== Stationary versus exponential phase proteome of Staphylococcus aureus NCTC8325 ==

Staphylococcus aureus NCTC8325 was grown in Mueller-Hinton broth for 4 hours (exponential phase) or 24 hours (stationary phase), and whole-cell proteomes were compared by shotgun mass spectrometry with spectral counting. Stationary-phase S. aureus cultures contain a high fraction of persisters, cells that survive antibiotics by entering a low-energy, non-growing state. The study used this comparison to see which metabolic pathways shift as cells leave active growth, with attention to the tricarboxylic acid cycle.

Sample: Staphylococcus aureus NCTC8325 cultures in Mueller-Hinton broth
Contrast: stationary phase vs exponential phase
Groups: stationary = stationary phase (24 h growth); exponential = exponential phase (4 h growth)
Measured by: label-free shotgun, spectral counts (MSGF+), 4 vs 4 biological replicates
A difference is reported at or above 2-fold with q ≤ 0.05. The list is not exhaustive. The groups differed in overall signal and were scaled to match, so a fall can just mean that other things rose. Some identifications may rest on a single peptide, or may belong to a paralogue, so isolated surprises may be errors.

Of 2219 proteins tested, 178 were higher and 114 lower in “stationary” than in “exponential”.

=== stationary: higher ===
id	name	fold_change
YP_501170.1	gamma-hemolysin h-gamma-II subunit	86x
hlgC	Gamma-hemolysin component C	66x
trpD	Anthranilate phosphoribosyltransferase	43x
hlgB	Gamma-hemolysin component B	42x
trpA	Tryptophan synthase alpha chain	35x
trpB	Tryptophan synthase beta chain	34x
trpC	Indole-3-glycerol phosphate synthase	30x
YP_500573.1	bacteriophage L54a antirepressor	20x
YP_499893.1	anthranilate synthase component I	19x
YP_500566.1	hypothetical protein SAOUHSC_02073	18x
YP_500565.1	hypothetical protein SAOUHSC_02072	14x
selX	Enterotoxin-like toxin X	13x
isaB	Immunodominant staphylococcal antigen B	13x
YP_500537.1	phage head protein	12x
YP_500525.1	phi ETA orf 56-like protein	11x
YP_498796.1	hypothetical protein SAOUHSC_00199	11x
sspP	Staphopain A	10x
YP_500564.1	single-strand DNA-binding protein	9.9x
lytN	Probable cell wall hydrolase LytN	9.8x
YP_499849.1	aspartate kinase	8.8x
sdrC	Serine-aspartate repeat-containing protein C	8.6x
YP_500552.1	phi PVL orf 52-like protein	8.3x
YP_500567.1	phi PVL orf 39-like protein	8.1x
YP_500530.1	hypothetical protein SAOUHSC_02035	7.8x
YP_500483.1	hypothetical protein SAOUHSC_01986	7.5x
sspB	Staphopain B	7.4x
YP_008530240.1	hypothetical protein SAOUHSC_1307a	7.4x
lip2	Lipase 2	6.6x
YP_500650.1	MHC class II analog protein	6.3x
YP_500538.1	hypothetical protein SAOUHSC_02044	6.3x
YP_499180.1	hypothetical protein SAOUHSC_00617	6.1x
SAOUHSC_00845	UPF0337 protein SAOUHSC_00845	5.9x
YP_498740.1	hypothetical protein SAOUHSC_00141	5.9x
ltaS	Lipoteichoic acid synthase	5.9x
YP_500447.1	ABC transporter	5.8x
YP_498880.1	hypothetical protein SAOUHSC_00290	5.7x
YP_498850.1	hypothetical protein SAOUHSC_00256	5.6x
YP_500880.1	hypothetical protein SAOUHSC_02404	5.6x
acyP	Acylphosphatase	5.6x
sasF	Surface protein F	5.5x
YP_499450.1	hypothetical protein SAOUHSC_00897	5.2x
YP_501303.1	hypothetical protein SAOUHSC_02845	5x
emp	Extracellular matrix protein-binding protein emp	4.9x
rpoY	DNA-directed RNA polymerase subunit epsilon	4.8x
scn	Staphylococcal complement inhibitor	4.8x
YP_499530.1	hypothetical protein SAOUHSC_00977	4.7x
YP_500377.1	hypothetical protein SAOUHSC_01874	4.6x
acpP	Acyl carrier protein	4.6x
YP_500988.1	hypothetical protein SAOUHSC_02523	4.6x
YP_499658.1	fibrinogen-binding protein	4.5x
SAOUHSC_02355	UPF0340 protein SAOUHSC_02355	4.5x
copZ	Copper chaperone CopZ	4.5x
YP_501475.1	hypothetical protein SAOUHSC_03026	4.5x
YP_498934.1	hypothetical protein SAOUHSC_00345	4.5x
ssaA2	Staphylococcal secretory antigen ssaA2	4.4x
YP_499889.1	4-oxalocrotonate tautomerase	4.4x
mscL	Large-conductance mechanosensitive channel	4.3x
YP_499647.1	succinate dehydrogenase cytochrome b-558 subunit	4.3x
YP_501261.1	fibronectin binding protein B	4.3x
YP_498910.1	NADPH-dependent FMN reductase	4.3x
YP_500238.1	hypothetical protein SAOUHSC_01729	4.2x
YP_498789.1	staphylocoagulase	4.1x
atl	Bifunctional autolysin	4.1x
SAOUHSC_01819	Putative universal stress protein SAOUHSC_01819	4x
YP_500286.1	hypothetical protein SAOUHSC_01781	4x
YP_498970.1	hypothetical protein SAOUHSC_00382	4x
YP_500800.1	hypothetical protein SAOUHSC_02321	3.9x
clfA	Clumping factor A	3.8x
SAOUHSC_02979	N-acetylmuramoyl-L-alanine amidase domain-containing protein SAOUHSC_02979	3.8x
YP_498687.1	acetoin reductase	3.8x
YP_500799.1	hypothetical protein SAOUHSC_02320	3.8x
YP_498734.1	hypothetical protein SAOUHSC_00134	3.8x
infA	Translation initiation factor IF-1	3.8x
gatC	Aspartyl/glutamyl-tRNA(Asn/Gln) amidotransferase subunit C	3.7x
YP_498793.1	hypothetical protein SAOUHSC_00196	3.7x
SAOUHSC_02425	UPF0457 protein SAOUHSC_02425	3.6x
YP_499963.1	hypothetical protein SAOUHSC_01438	3.6x
YP_501286.1	hypothetical protein SAOUHSC_02827	3.6x
YP_499577.1	phosphocarrier protein HPr	3.6x
YP_499573.1	hypothetical protein SAOUHSC_01024	3.5x
SAOUHSC_02243	Uncharacterized leukocidin-like protein 2	3.5x
YP_499862.1	hypothetical protein SAOUHSC_01332	3.5x
YP_499797.1	hypothetical protein SAOUHSC_01264	3.5x
groES	Co-chaperonin GroES	3.5x
YP_499463.1	hypothetical protein SAOUHSC_00910	3.5x
YP_498792.1	acetyl-CoA acetyltransferase	3.4x
YP_498794.1	hypothetical protein SAOUHSC_00197	3.4x
sdrD	Serine-aspartate repeat-containing protein D	3.3x
SAOUHSC_01730	UPF0337 protein SAOUHSC_01730	3.3x
YP_498631.1	hypothetical protein SAOUHSC_00025	3.3x
YP_499517.1	hypothetical protein SAOUHSC_00964	3.3x
YP_499823.1	hypothetical protein SAOUHSC_01292	3.3x
YP_498620.1	hypothetical protein SAOUHSC_00013	3.2x
thiM	Hydroxyethylthiazole kinase	3.2x
isaA	Probable transglycosylase IsaA	3.1x
sceD	Probable transglycosylase SceD	3.1x
sbi	Immunoglobulin-binding protein Sbi	3.1x
sle1	N-acetylmuramoyl-L-alanine amidase sle1	3.1x
tenA	Aminopyrimidine aminohydrolase	3x
YP_500095.1	hypothetical protein SAOUHSC_01579	3x
kdpC	Potassium-transporting ATPase KdpC subunit	3x
hutH	Histidine ammonia-lyase	3x
SAOUHSC_01399	Uncharacterized hydrolase SAOUHSC_01399	2.9x
glcT	Protein GlcT	2.9x
YP_501311.1	LysM domain-containing protein	2.8x
SAOUHSC_00671	Probable autolysin SsaALP	2.8x
YP_498625.1	adenylosuccinate synthetase	2.8x
clfB	Clumping factor B	2.8x
YP_501002.1	molybdopterin converting factor subunit 1	2.8x
rpsT	Small ribosomal subunit protein bS20	2.8x
pxpA	5-oxoprolinase subunit A	2.8x
YP_501029.1	hypothetical protein SAOUHSC_02568	2.8x
YP_501216.1	hypothetical protein SAOUHSC_02757	2.7x
SAOUHSC_01721	UPF0297 protein SAOUHSC_01721	2.7x
YP_501317.1	methylated-DNA--protein-cysteine methyltransferase	2.7x
YP_498795.1	hypothetical protein SAOUHSC_00198	2.7x
SAOUHSC_02650	Uncharacterized lipoprotein SAOUHSC_02650	2.7x
YP_501365.1	hypothetical protein SAOUHSC_02912	2.7x
YP_499182.1	hypothetical protein SAOUHSC_00619	2.7x
SAOUHSC_02093	UPF0435 protein SAOUHSC_02093	2.6x
rpmD	Large ribosomal subunit protein uL30	2.6x
sasG	Surface protein G	2.6x
dapB	4-hydroxy-tetrahydrodipicolinate reductase	2.6x
nanA	N-acetylneuraminate lyase	2.6x
YP_499426.1	hypothetical protein SAOUHSC_00873	2.6x
xseB	Exodeoxyribonuclease 7 small subunit	2.5x
YP_499865.1	hypothetical protein SAOUHSC_01336	2.5x
YP_498611.1	hypothetical protein SAOUHSC_00003	2.5x
YP_499214.1	dihydroxyacetone kinase subunit DhaK	2.5x
isdA	Iron-regulated surface determinant protein A	2.5x
YP_500511.1	hypothetical protein SAOUHSC_02014	2.4x
SAOUHSC_01719	UPF0473 protein SAOUHSC_01719	2.4x
SAOUHSC_00831	Organic hydroperoxide resistance protein-like	2.4x
YP_500741.1	hypothetical protein SAOUHSC_02259	2.3x
YP_499310.1	hypothetical protein SAOUHSC_00751	2.3x
dapH	2,3,4,5-tetrahydropyridine-2,6-dicarboxylate N-acetyltransferase	2.3x
rpsN	Small ribosomal subunit protein uS14A	2.3x
YP_500341.1	hypothetical protein SAOUHSC_01835	2.3x
YP_500219.1	acetyl-CoA carboxylase biotin carboxylase	2.3x
pstS	Phosphate-binding protein PstS	2.3x
cspA	Cold shock protein CspA	2.2x
YP_498909.1	hypothetical protein SAOUHSC_00319	2.2x
YP_499654.1	fibrinogen-binding protein-like protein	2.2x
YP_500984.1	hypothetical protein SAOUHSC_02519	2.2x
YP_500372.1	hypothetical protein SAOUHSC_01869	2.2x
YP_498959.1	hypothetical protein SAOUHSC_00370	2.2x
YP_499388.1	thioredoxin	2.2x
YP_501043.1	hypothetical protein SAOUHSC_02581	2.2x
rocA	1-pyrroline-5-carboxylate dehydrogenase	2.2x
YP_500858.1	hypothetical protein SAOUHSC_02381	2.2x
YP_500587.1	hypothetical protein SAOUHSC_02096	2.1x
YP_499210.1	hypothetical protein SAOUHSC_00651	2.1x
YP_500351.1	acetyl-CoA synthetase	2.1x
YP_499448.1	glutamate dehydrogenase	2.1x
YP_499480.1	oligopeptide ABC transporter substrate-binding protein	2.1x
YP_501349.1	hypothetical protein SAOUHSC_02896	2.1x
frr	Ribosome-recycling factor	2.1x
trxA	Thioredoxin	2.1x
YP_499579.1	hypothetical protein SAOUHSC_01030	2x
YP_501109.1	malate:quinone oxidoreductase	2x
YP_500387.1	hypothetical protein SAOUHSC_01884	2x
rpoZ	DNA-directed RNA polymerase subunit omega	2x
YP_500408.1	hypothetical protein SAOUHSC_01907	2x
fhs	Formate--tetrahydrofolate ligase	2x
hutI	Imidazolonepropionase	2x
YP_500220.1	acetyl-CoA carboxylase biotin carboxyl carrier protein	2x
YP_499729.1	hypothetical protein SAOUHSC_01190	2x

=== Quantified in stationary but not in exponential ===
gene_or_accession	protein_name	replicates_detected
YP_499894.1	anthranilate synthase component II	4/4
YP_500550.1	dUTP pyrophosphatase	4/4
YP_500531.1	phage structural protein	4/4
YP_500524.1	phiETA ORF57-like protein	4/4
YP_500558.1	hypothetical protein SAOUHSC_02065	4/4
YP_500570.2	hypothetical protein SAOUHSC_02077	4/4
hly	Alpha-hemolysin	4/4
YP_499669.1	superantigen-like protein	4/4
YP_500853.1	hypothetical protein SAOUHSC_02376	4/4
YP_500572.1	hypothetical protein SAOUHSC_02079	4/4
YP_498988.1	hypothetical protein SAOUHSC_00401	4/4

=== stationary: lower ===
id	protein	fold_change
YP_500226.1	hypothetical protein SAOUHSC_01717	17x
rlmN	Probable dual-specificity RNA methyltransferase RlmN	16x
trhO	tRNA uridine(34) hydroxylase	12x
mobA	Probable molybdenum cofactor guanylyltransferase	11x
mecA	Adapter protein MecA	10x
SAOUHSC_00580	UPF0741 protein SAOUHSC_00580	10x
YP_498985.1	restriction modification system specificity subunit	9.6x
miaB	tRNA-2-methylthio-N(6)-dimethylallyladenosine synthase	9x
YP_500189.1	hypothetical protein SAOUHSC_01679	8.7x
YP_500380.1	hypothetical protein SAOUHSC_01877	8.4x
YP_499181.1	hypothetical protein SAOUHSC_00618	8.3x
panC	Pantothenate synthetase	8x
ldh1	L-lactate dehydrogenase 1	7.9x
argG	Argininosuccinate synthase	7.4x
hssS	Heme sensor protein HssS	7.3x
YP_500251.1	hypothetical protein SAOUHSC_01744	7.1x
SAOUHSC_00855	Probable nitronate monooxygenase	7x
YP_499411.1	hypothetical protein SAOUHSC_00858	6.9x
YP_498764.1	peptide ABC transporter ATP-binding protein	6.5x
YP_500582.1	hypothetical protein SAOUHSC_02090	6.5x
YP_499136.1	hypothetical protein SAOUHSC_00565	6.5x
YP_500330.1	hypothetical protein SAOUHSC_01825	5.8x
cvfC	Conserved virulence factor C	5.7x
YP_500624.1	nitric oxide synthase oxygenase subunit	5.7x
YP_500590.1	histidine kinase	5.6x
YP_500671.1	phi PVL orf 13-like protein	5.4x
YP_499594.1	hypothetical protein SAOUHSC_01045	5x
YP_500168.1	ABC transporter	5x
YP_500419.1	hypothetical protein SAOUHSC_01918	4.9x
YP_500476.1	hypothetical protein SAOUHSC_01979	4.8x
YP_501085.1	hypothetical protein SAOUHSC_02624	4.8x
YP_500950.1	cobalt transporter ATP-binding subunit	4.5x
YP_499068.1	2-amino-4-hydroxy-6-hydroxymethyldihydropteridine pyrophosphokinase	4.4x
YP_500755.1	ABC transporter ATP-binding protein	4.4x
YP_500840.1	hypothetical protein SAOUHSC_02364	4.2x
YP_499211.1	iron compound ABC transporter ATP-binding protein	4.2x
YP_500174.1	DNA primase	4x
YP_499246.1	hypothetical protein SAOUHSC_00687	3.9x
YP_499978.1	hypothetical protein SAOUHSC_01459	3.9x
YP_500936.1	acetolactate synthase	3.9x
YP_498932.1	ParB family chromosome partioning protein	3.7x
prmA	Ribosomal protein L11 methyltransferase	3.7x
topB	DNA topoisomerase 3	3.6x
YP_498891.1	hypothetical protein SAOUHSC_00301	3.4x
YP_501120.1	hypothetical protein SAOUHSC_02658	3.3x
YP_501368.1	hypothetical protein SAOUHSC_02915	3.3x
pflB	Formate acetyltransferase	3.3x
YP_499290.1	ATP-dependent DNA helicase RecQ	3.2x
YP_500232.1	hypothetical protein SAOUHSC_01723	3.1x
YP_499244.1	hypothetical protein SAOUHSC_00685	3.1x
sepF	Cell division protein SepF	3.1x
YP_501013.1	hypothetical protein SAOUHSC_02551	3.1x
YP_499289.1	ABC transporter ATP-binding protein	3.1x
rnmV	Ribonuclease M5	3x
YP_499038.1	hypothetical protein SAOUHSC_00459	3x
mazF	Endoribonuclease MazF	3x
rplP	Large ribosomal subunit protein uL16	3x
YP_498645.1	hypothetical protein SAOUHSC_00039	2.9x
YP_500420.1	hypothetical protein SAOUHSC_01919	2.9x
YP_499286.1	hypothetical protein SAOUHSC_00727	2.9x
YP_500935.1	alpha-acetolactate decarboxylase	2.8x
YP_499846.1	thermonuclease	2.8x
mutS	DNA mismatch repair protein MutS	2.8x
YP_500211.1	hypothetical protein SAOUHSC_01701	2.8x
YP_500918.1	PTS system lactose-specific transporter subunit IIA	2.8x
rplW	Large ribosomal subunit protein uL23	2.7x
YP_499535.1	hypothetical protein SAOUHSC_00982	2.7x
YP_499939.1	hypothetical protein SAOUHSC_01412	2.7x
nikA	Nickel-binding protein NikA	2.7x
YP_501290.1	hypothetical protein SAOUHSC_02831	2.7x
lacD	Tagatose 1,6-diphosphate aldolase	2.6x
YP_499350.1	glycolytic operon regulator	2.6x
YP_498720.1	UDP-N-acetylglucosamine 2-epimerase	2.6x
YP_499285.1	hypothetical protein SAOUHSC_00726	2.6x
YP_499741.1	SMC domain-containing protein	2.6x
YP_499266.1	fructose 1-phosphate kinase	2.5x
YP_500849.1	hypothetical protein SAOUHSC_02372	2.5x
YP_499303.1	ribonucleotide-diphosphate reductase subunit beta	2.5x
YP_498715.1	capsular polysaccharide biosynthesis protein Cap5B	2.5x
YP_499145.1	mevalonate diphosphate decarboxylase	2.4x
YP_499146.1	phosphomevalonate kinase	2.4x
lacC	Tagatose-6-phosphate kinase	2.4x
YP_501270.1	hypothetical protein SAOUHSC_02812	2.4x
YP_500303.1	histidine kinase	2.4x
YP_500373.1	ribosomal small subunit pseudouridine synthase A	2.4x
rsmA	Ribosomal RNA small subunit methyltransferase A	2.4x
YP_499313.1	hypothetical protein SAOUHSC_00754	2.3x
YP_499302.1	ribonucleotide-diphosphate reductase subunit alpha	2.3x
YP_500838.1	transcription termination factor Rho	2.3x
YP_500271.1	folylpolyglutamate synthase/dihydrofolate synthase	2.3x
YP_500836.1	thymidine kinase	2.3x
hslO	33 kDa chaperonin	2.3x
YP_501491.1	cold shock protein	2.3x
YP_499992.2	tRNA CCA-pyrophosphorylase	2.2x
rplN	Large ribosomal subunit protein uL14	2.2x
YP_500396.1	hypothetical protein SAOUHSC_01895	2.2x
lacB	Galactose-6-phosphate isomerase subunit LacB	2.2x
rpsH	Small ribosomal subunit protein uS8	2.2x
tcaA	Membrane-associated protein TcaA	2.2x
recG	ATP-dependent DNA helicase RecG	2.1x
YP_500242.2	recombination factor protein RarA	2.1x
potA	Spermidine/putrescine import ATP-binding protein PotA	2.1x
YP_499718.1	primosomal protein N	2.1x
YP_500828.1	UDP-GlcNAc 2-epimerase	2x
YP_500132.1	geranyltranstransferase	2x
YP_500210.1	GTP-binding protein YqeH	2x
rpsQ	Small ribosomal subunit protein uS17	2x
YP_500775.1	S1 RNA-binding domain-containing protein	2x
udk	Uridine kinase	2x
gmk	Guanylate kinase	2x
msrR	Regulatory protein MsrR	2x

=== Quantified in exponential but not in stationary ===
gene_or_accession	description	replicates_detected
YP_500225.1	hypothetical protein SAOUHSC_01716	4/4
YP_499349.1	hypothetical protein SAOUHSC_00793	4/4
YP_501364.1	hypothetical protein SAOUHSC_02911	4/4

Higher in stationary phase are secreted toxins (gamma-hemolysin subunits, alpha-hemolysin, enterotoxin-like toxin X), the staphopain proteases and lipase, typical of the late-growth virulence program, together with most of the tryptophan biosynthesis pathway and many prophage-encoded proteins. The secreted proteins were measured in washed cell pellets, so they reflect cell-associated material rather than what is released into the medium. The adapter protein MecA that falls here is the ClpC protease adaptor, not the methicillin-resistance penicillin-binding protein.